Pseudomonas putida PP_0546, Sigma-54 dependent transcriptional regulator

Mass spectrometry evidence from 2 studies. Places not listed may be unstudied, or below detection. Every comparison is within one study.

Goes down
30 mM NaF vs no NaF in PP_3125 deletion [Pseudomonas putida KT2440 cells in early exponential growth]: 1.8-fold (n=3)
0.2 mM NaF vs no NaF in crcB deletion [Pseudomonas putida KT2440 cells in early exponential growth]: 1.5-fold (n=3)
0.5 uM PQQ vs DMSO, start-phase culture [Pseudomonas putida KT2440 cells]: 2.6-fold (n=4)
50 uM PQQ vs DMSO, start-phase culture [Pseudomonas putida KT2440 cells]: 2.3-fold (n=4)